## SUMO1 (Small ubiquitin-related modifier 1) in Homo sapiens [P63165] (entries 1 to 262 of 787)

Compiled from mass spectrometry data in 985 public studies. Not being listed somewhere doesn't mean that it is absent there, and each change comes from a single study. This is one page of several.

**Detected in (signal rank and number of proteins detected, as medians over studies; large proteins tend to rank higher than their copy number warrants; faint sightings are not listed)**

- VL-17A cells; rank 120 of 6100 (1 study)
- QBI-293 cells; rank 270 of 7000 (1 study)
- hESC-derived organoids; rank 280 of 7200 (1 study)
- medulloblastoma tumor; rank 340 of 8300 (1 study)
- prostate cancer organoids; rank 330 of 7100 (1 study)
- CHP-212 cells; rank 200 of 1900 (1 study)
- colon organoids; rank 340 of 4800 (2 studies, 300 to 380)
- BE(2)-C cells; rank 410 of 5400 (2 studies, 320 to 500)
- BT40 cells; rank 380 of 4600 (1 study)
- head and neck squamous cell carcinoma tumor; rank 540 of 9200 (1 study)
- Huh7 cells (Homo sapiens with Dengue virus); rank 280 of 1800 (1 study)
- OPM-2 cells; rank 600 of 8100 (1 study)
- stem cell-derived islets; rank 460 of 4700 (1 study)
- SK-N-BE(2)-C cells; rank 480 of 4700 (1 study)
- H460 cells; rank 500 of 4800 (2 studies, 370 to 640)
- OVCAR-3 cells; rank 630 of 7300 (3 studies, 310 to 2200)
- mobilized peripheral blood CD34+ cells; rank 680 of 8300 (1 study)
- DKFZ-BT40 cells; rank 570 of 5600 (1 study)
- Flp-In 293 cells; rank 690 of 7700 (1 study)
- Huh7 cells (Homo sapiens with Poliovirus); rank 330 of 1800 (1 study)
- SK-MEL-2 cells; rank 640 of 6600 (1 study)
- NT2 cells; rank 630 of 6100 (2 studies, 500 to 750)
- LPS141 cells; rank 660 of 6600 (1 study)
- leukemic stem/progenitor cells; rank 720 of 7800 (1 study)
- T-ALL cells; rank 710 of 7500 (1 study)
- Merkel cell carcinoma xenograft tumor (Homo sapiens with Mus musculus); rank 860 of 11000 (1 study)
- NLF cells; rank 500 of 3600 (1 study)
- RD cells; rank 750 of 7700 (2 studies, 640 to 860)
- LP-1 cells; rank 770 of 8100 (1 study)
- Huh7 cells (Homo sapiens with Zika virus); rank 360 of 1800 (1 study)
- endothelial colony forming cells; rank 780 of 8300 (1 study)
- SK-N-BE(2) cells; rank 700 of 6600 (2 studies, 510 to 890)
- skin tumor; rank 700 of 6500 (1 study)
- A549-ACE2 cells (Homo sapiens with Severe acute respiratory syndrome-related coronavirus); rank 660 of 5700 (1 study)
- brain endothelial cells; rank 820 of 8500 (1 study)
- induced pluripotent stem cells; rank 770 of 7200 (17 studies, middle half 640 to 1900)
- HEK293 Flp-In cells; rank 830 of 8400 (1 study)
- CD8+ CAR-T cells; rank 740 of 6400 (1 study)
- 293T cells (Homo sapiens with Severe acute respiratory syndrome coronavirus 2); rank 810 of 7600 (1 study)
- kidney endothelial cells; rank 870 of 8500 (1 study)
- lung endothelial cells; rank 870 of 8500 (1 study)
- BEAS-2B cells; rank 640 of 4400 (2 studies, 630 to 640)
- MIA PaCa-2 cells; rank 700 of 5200 (10 studies, middle half 610 to 980)
- pericytes (Homo sapiens with Severe acute respiratory syndrome coronavirus 2); rank 790 of 6500 (1 study)
- A2780 cells; rank 840 of 7300 (3 studies, 540 to 1500)
- HEK293 cells; rank 750 of 5700 (42 studies, middle half 520 to 1300)
- lymphoma cell lines; rank 950 of 9100 (1 study)
- H9 embryonic stem cells; rank 680 of 4600 (1 study)
- SW480 cells; rank 830 of 6700 (8 studies, middle half 700 to 1300)
- HMy2.C1R cells; rank 900 of 7700 (1 study)
- tumor interstitial fluid; rank 490 of 2200 (1 study)
- 293T cells; rank 900 of 7600 (1 study)
- DU145 cells; rank 820 of 6200 (2 studies, 440 to 1200)
- pancreas; rank 760 of 5400 (2 studies, 660 to 860)
- HAP1 cells; rank 890 of 7100 (9 studies, middle half 620 to 2200)
- embryonic stem cells; rank 880 of 7100 (6 studies, 260 to 1800)
- EBC-1 cells; rank 740 of 5000 (2 studies, 600 to 890)
- colon cancer cells; rank 830 of 6100 (1 study)
- pluripotent stem cells; rank 800 of 5600 (1 study)
- blood outgrowth endothelial cells; rank 980 of 8300 (1 study)
- trophectoderm-like cells; rank 1000 of 8600 (1 study)
- liver endothelial cells; rank 990 of 8400 (1 study)
- VCaP cells; rank 910 of 7100 (1 study)
- Panc-1 cells; rank 840 of 5900 (6 studies, 620 to 1500)
- cardiac endothelial cells; rank 1000 of 8400 (1 study)
- DAOY cells; rank 840 of 5900 (2 studies, 480 to 1200)
- fibroblasts; rank 920 of 6800 (5 studies, 750 to 3600)
- pericytes (Homo sapiens with Human immunodeficiency virus 1 with Severe acute respiratory syndrome coronavirus 2); rank 910 of 6500 (1 study)
- HEL cells; rank 830 of 5500 (1 study)
- KM12SM cells; rank 930 of 6700 (1 study)
- OVCAR-8 cells; rank 730 of 4100 (2 studies, 640 to 820)
- Huh7 xenograft tumor (Homo sapiens with Mus musculus); rank 760 of 4400 (1 study)
- H1944 cells; rank 590 of 2700 (1 study)
- induced hepatocytes; rank 880 of 5900 (1 study)
- MD55A3 cells; rank 1000 of 7700 (1 study)
- AGS cells; rank 840 of 5300 (3 studies, 710 to 1200)
- astrocytes (Homo sapiens with Human immunodeficiency virus 1 with Severe acute respiratory syndrome coronavirus 2); rank 870 of 5600 (1 study)
- choroid plexus organoids; rank 920 of 6300 (1 study)
- 143B cells; rank 790 of 4500 (1 study)
- brainstem organoids; rank 640 of 3000 (1 study)
- Ramos cells; rank 870 of 5400 (4 studies, 520 to 1300)
- SW620 cells; rank 970 of 6700 (4 studies, 780 to 1200)
- Jurkat cells; rank 870 of 5300 (16 studies, middle half 660 to 1200)
- H1975 cells; rank 660 of 3000 (1 study)
- SKOV3-IP1 cells; rank 960 of 6300 (1 study)
- iPSC-derived myoblasts; rank 920 of 5700 (1 study)
- U251 cells; rank 1000 of 6600 (2 studies, 520 to 1500)
- SET-2 cells; rank 940 of 5900 (1 study)
- intrahepatic cholangiocarcinoma cell lines; rank 640 of 2700 (1 study)
- Calu-3 cells; rank 1100 of 7400 (2 studies, 820 to 1300)
- neural progenitor cells; rank 850 of 4700 (4 studies, 700 to 940)
- IMR-32 cells; rank 700 of 3200 (1 study)
- gingival fibroblasts (Homo sapiens with Human alphaherpesvirus 1); rank 900 of 5200 (1 study)
- CuFi-5 cells; rank 760 of 3700 (1 study)
- Flp-In T-REx 293 cells; rank 1200 of 8300 (1 study)
- PL45 cells; rank 640 of 2500 (1 study)
- glioblastoma primary cells; rank 720 of 3200 (1 study)
- RCC4 cells; rank 1000 of 6300 (1 study)
- ERα-CALUX cells; rank 880 of 4700 (1 study)
- NBL-S cells; rank 810 of 3900 (1 study)
- N/TERT-1 keratinocytes; rank 1100 of 6900 (1 study)
- SIG-M5 cells; rank 990 of 5800 (1 study)
- HCC1937 cells; rank 830 of 4100 (1 study)
- LOUCY cells; rank 780 of 3600 (1 study)
- iPSC-derived midbrain progenitor cells; rank 1100 of 6700 (1 study)
- astrocytes (Homo sapiens with Severe acute respiratory syndrome coronavirus 2); rank 980 of 5600 (1 study)
- SU.86.86 cells; rank 1200 of 7900 (1 study)
- HEK293T cells; rank 980 of 5500 (39 studies, middle half 660 to 1400)
- Huh7 cells; rank 1100 of 6900 (11 studies, middle half 820 to 1300)
- HD-MB03 cells; rank 870 of 4300 (2 studies, 380 to 1400)
- breast tumor; rank 900 of 4600 (5 studies, 770 to 2700)
- SH-SY5Y cells; rank 1100 of 7500 (13 studies, middle half 520 to 1600)
- SKM-1 cells; rank 1000 of 6000 (1 study)
- KM12C cells; rank 1100 of 6800 (1 study)
- TT cells; rank 1200 of 8100 (1 study)
- transplanted colon organoids; rank 930 of 4700 (1 study)
- HCT-15 cells; rank 1000 of 5900 (2 studies, 200 to 1900)
- 451Lu cells; rank 860 of 4000 (1 study)
- PANC-1 and stellate cell co-culture; rank 640 of 2200 (1 study)
- U1 cells (Homo sapiens with Human immunodeficiency virus 1); rank 1100 of 6400 (1 study)
- exocrine pancreas; rank 1100 of 6700 (1 study)
- H1299 cells; rank 1200 of 7300 (3 studies, 540 to 1200)
- MEG-01 cells; rank 1200 of 7300 (2 studies, 700 to 1700)
- Capan-2 cells; rank 840 of 3700 (2 studies, 650 to 1000)
- LGG275 astrocytoma cells; rank 1000 of 5300 (1 study)
- MDA-MB-415 cells; rank 890 of 4000 (1 study)
- prostate cancer cells; rank 1300 of 8400 (2 studies, 780 to 1800)
- iPSC-derived cardiac cells; rank 1200 of 6800 (1 study)
- MM6 cells; rank 1100 of 5900 (1 study)
- 22Rv1 cells; rank 1000 of 5100 (8 studies, middle half 720 to 1400)
- NCI-H2030 cells; rank 1100 of 5600 (2 studies, 750 to 1400)
- myotubes; rank 990 of 4800 (1 study)
- keratinocytes; rank 930 of 4200 (3 studies, 830 to 1600)
- iPSC-derived cardiomyocyte differentiation culture; rank 950 of 4400 (1 study)
- MV4-11 cells; rank 1100 of 6300 (6 studies, 460 to 2100)
- CFPAC-1 cells; rank 690 of 2300 (1 study)
- CD4+ CAR-T cells; rank 1000 of 5100 (1 study)
- Huh7 cells (Homo sapiens with SARS coronavirus); rank 1200 of 6500 (1 study)
- Expi293F cells; rank 860 of 3400 (1 study)
- neuroblastoma cells; rank 910 of 3800 (1 study)
- colorectal cancer organoids; rank 1200 of 6200 (3 studies, 740 to 2200)
- medulloblastoma; rank 1300 of 7700 (2 studies, 330 to 2300)
- Caki-2 cells; rank 680 of 2100 (2 studies, 460 to 900)
- SU-DIPGXIII cells; rank 770 of 2600 (1 study)
- A549 cells; rank 1200 of 6300 (26 studies, middle half 920 to 2300)
- ACHN cells; rank 890 of 3400 (1 study)
- brain organoids (Homo sapiens with Oropouche virus); rank 1100 of 5200 (1 study)
- SK-OV-3 cells; rank 1100 of 4800 (3 studies, 660 to 1800)
- PEER cells; rank 900 of 3400 (1 study)
- BeWo b30 cells; rank 980 of 4000 (1 study)
- lung microvascular endothelial cells; rank 1000 of 4600 (1 study)
- LUHMES cells; rank 1100 of 4700 (2 studies, 740 to 1400)
- PNT1A cells; rank 1100 of 5300 (1 study)
- C1R cells; rank 740 of 2200 (1 study)
- SUP-T1 cells; rank 810 of 2700 (2 studies, 700 to 920)
- PLB-985 cells; rank 1200 of 5900 (1 study)
- microglia; rank 1300 of 7200 (1 study)
- iPSC-derived podocytes; rank 910 of 3400 (1 study)
- T cells; rank 990 of 4000 (7 studies, 530 to 2600)
- KCNR cells; rank 1500 of 8700 (1 study)
- HPAF-II cells; rank 980 of 3800 (2 studies, 700 to 1200)
- P12-ICHIKAWA cells; rank 910 of 3300 (1 study)
- ECRF24 cells; rank 910 of 3300 (1 study)
- U-87 MG cells; rank 1400 of 7400 (3 studies, 1300 to 1700)
- DKFZ-BT66 cells; rank 1200 of 5700 (1 study)
- activated CD4+ T cells; rank 940 of 3400 (1 study)
- HUVEC; rank 1400 of 7500 (4 studies, 800 to 2300)
- BT-474 cells; rank 1300 of 6100 (3 studies, 610 to 1900)
- melanoma; rank 1400 of 7300 (3 studies, 190 to 4200)
- HK-2 cells; rank 1100 of 4600 (2 studies, 950 to 1200)
- HepG2 cells; rank 1300 of 6000 (18 studies, middle half 830 to 1600)
- pheochromocytoma cells; rank 980 of 3600 (1 study)
- NB4 cells; rank 1100 of 4900 (2 studies, 970 to 1300)
- kidney tubules; rank 1100 of 5000 (1 study)
- EOL-1 cells; rank 1300 of 5900 (1 study)
- RS4;11 cells; rank 1200 of 5800 (1 study)
- gastric cancer cell lines; rank 1400 of 7500 (1 study)
- ML-2 cells; rank 1300 of 5800 (1 study)
- OCI-AML3 cells; rank 1200 of 5200 (2 studies, 1000 to 1400)
- SD-1 cells; rank 1200 of 5700 (1 study)
- PC-3 cells; rank 1300 of 5800 (8 studies, middle half 900 to 1400)
- Mast97 cells; rank 1500 of 8700 (1 study)
- CCRF-CEM cells; rank 1000 of 3600 (1 study)
- Ishikawa cells; rank 1400 of 6800 (1 study)
- MOLM-13 cells; rank 1400 of 7600 (2 studies, 1300 to 1600)
- umbilical cord blood; rank 780 of 2200 (1 study)
- naive B cells; rank 960 of 3300 (2 studies, 780 to 1100)
- Kasumi-1 cells; rank 1100 of 4500 (3 studies, 1100 to 1700)
- OCI-AML2 cells; rank 1200 of 5200 (2 studies, 1200 to 1300)
- MOLT-16 cells; rank 980 of 3400 (1 study)
- AMO-1 cells; rank 1100 of 3900 (2 studies, 1000 to 1100)
- thymus; rank 930 of 3100 (1 study)
- HaCaT cells; rank 1300 of 5800 (5 studies, 890 to 2000)
- Mono-Mac-6 cells; rank 1300 of 6000 (1 study)
- HGEK-16 gingival keratinocytes (Homo sapiens with Aggregatibacter actinomycetemcomitans); rank 980 of 3300 (1 study)
- NT2-D1 cells; rank 1200 of 4800 (1 study)
- Huh7 cells (Homo sapiens with Severe acute respiratory syndrome coronavirus 2); rank 1300 of 5900 (2 studies)
- HSB-2 cells; rank 1000 of 3300 (1 study)
- NCI-H292 cells; rank 780 of 2000 (1 study)
- MAST109 cells; rank 1600 of 8700 (1 study)
- aortic endothelial cells; rank 1400 of 6100 (2 studies, 950 to 1800)
- coronary artery endothelial cells; rank 1200 of 4700 (3 studies, 450 to 1300)
- SCC13 cells; rank 1200 of 4400 (1 study)
- HPDE cells; rank 890 of 2500 (1 study)
- SK-N-BE(2) cells (Homo sapiens with Human alphaherpesvirus 3); rank 1300 of 5600 (1 study)
- HPB-ALL cells; rank 1000 of 3200 (1 study)
- HGEK-16 gingival keratinocytes (Homo sapiens with Aggregatibacter aphrophilus); rank 1000 of 3300 (1 study)
- umbilical vein endothelial cells; rank 1100 of 4100 (6 studies, 860 to 2400)
- pericytes; rank 1400 of 6500 (1 study)
- THP-1 cells; rank 1300 of 5100 (11 studies, middle half 1100 to 1700)
- CD4+ T cells; rank 1300 of 5200 (4 studies, 680 to 2000)
- Caco-2 cells; rank 1500 of 6800 (3 studies, 1300 to 1600)
- MCF10A cells; rank 1400 of 6300 (7 studies, 490 to 3700)
- ALL-SIL cells; rank 1000 of 3300 (1 study)
- astrocytes; rank 1100 of 4000 (3 studies, 830 to 1100)
- ovarian tumor; rank 1500 of 7300 (3 studies, 1100 to 2100)
- IMR-90 cells; rank 1700 of 8500 (1 study)
- HGEK-16 gingival keratinocytes; rank 1000 of 3100 (1 study)
- KG-1 cells; rank 1400 of 6000 (1 study)
- monocyte-derived macrophages; rank 1400 of 5700 (5 studies, 790 to 2900)
- cerebral organoids; rank 1500 of 6500 (4 studies, 1000 to 2000)
- MM.1S cells; rank 1300 of 5400 (7 studies, 540 to 3200)
- pancreatic stellate cells; rank 1200 of 4200 (1 study)
- A549-ACE2 cells (Homo sapiens with Severe acute respiratory syndrome coronavirus 2); rank 1400 of 5700 (3 studies, 620 to 2200)
- SK-MEL-28 cells; rank 1000 of 3100 (1 study)
- induced neurons; rank 1600 of 7600 (3 studies, 1500 to 2000)
- SEM cells; rank 1700 of 8100 (1 study)
- MO3.13 cells; rank 910 of 2400 (2 studies, 510 to 1300)
- induced regulatory T cells; rank 1100 of 3500 (1 study)
- skin fibroblasts; rank 1200 of 4300 (6 studies, 850 to 2400)
- NCI-H929 cells; rank 1700 of 8500 (1 study)
- A549-ACE2 cells; rank 1400 of 5700 (3 studies, 650 to 1900)
- JeKo-1 cells; rank 1400 of 5500 (1 study)
- K562 cells; rank 1500 of 6200 (17 studies, middle half 1100 to 2000)
- A375R cells; rank 1400 of 5600 (1 study)
- LNCaP-abl cells; rank 810 of 1900 (1 study)
- neuroepithelial stem cells; rank 1100 of 3200 (1 study)
- Ewing sarcoma cells; rank 1600 of 7300 (1 study)
- B cells; rank 1200 of 4400 (2 studies, 860 to 1600)
- metastatic pancreatic ductal adenocarcinoma tumor; rank 1600 of 7000 (1 study)
- iPSC-derived cardiomyocytes; rank 1500 of 6500 (3 studies, 740 to 2000)
- H441 cells; rank 1600 of 7600 (3 studies, 730 to 1900)
- SK-N-SH cells; rank 1100 of 3300 (1 study)
- prostate; rank 1300 of 4700 (2 studies, 840 to 1800)
- A549 cells (Homo sapiens with Influenza A virus); rank 1600 of 7100 (4 studies, 390 to 2000)
- Caki-1 cells; rank 1100 of 3400 (1 study)
- subcutaneous adipose tissue; rank 1300 of 4800 (2 studies, 990 to 1700)
- HK-2 cells (Homo sapiens with Severe acute respiratory syndrome coronavirus 2); rank 1300 of 4300 (1 study)
- U2OS cells; rank 1500 of 5900 (14 studies, middle half 1000 to 2100)
- peripheral blood mononuclear cells; rank 1500 of 6100 (4 studies, 850 to 2100)
- MDA-MB-436 cells; rank 780 of 1600 (1 study)
- HT-1080 cells; rank 1800 of 8200 (3 studies, 960 to 3000)
- articular chondrocytes; rank 1600 of 7200 (1 study)
- HCT116 cells; rank 1400 of 5600 (26 studies, middle half 1100 to 1600)
- HepAD38 cells; rank 1300 of 4400 (1 study)
- RKO cells; rank 1400 of 5200 (9 studies, middle half 1200 to 2000)
- BT-20 cells; rank 1500 of 6000 (2 studies, 700 to 2300)
- oral squamous cell carcinoma; rank 1300 of 4600 (1 study)
- RH36 cells; rank 1300 of 4300 (1 study)
- LNCaP cells; rank 1500 of 6000 (7 studies, 630 to 2600)
- MelJuSo cells; rank 1400 of 5000 (2 studies, 1000 to 1800)
- SW1463 cells; rank 1800 of 8600 (1 study)